## Zn-dependent exopeptidase (PLEOSDRAFT_157203) in Pleurotus ostreatus [A0A067NR58]

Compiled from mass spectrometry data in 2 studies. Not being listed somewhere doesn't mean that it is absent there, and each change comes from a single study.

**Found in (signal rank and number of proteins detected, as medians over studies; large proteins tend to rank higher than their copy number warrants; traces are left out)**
• cultured cells; #600 of 3500 (2 studies, 280 to 910)

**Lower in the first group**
• xylose only vs glucose only as carbon source — Pleurotus ostreatus mycelium grown in submerged culture — 3.3x (n=2)
• 30% glucose/70% xylose vs glucose only as carbon source — Pleurotus ostreatus mycelium grown in submerged culture — 1.7x (n=2)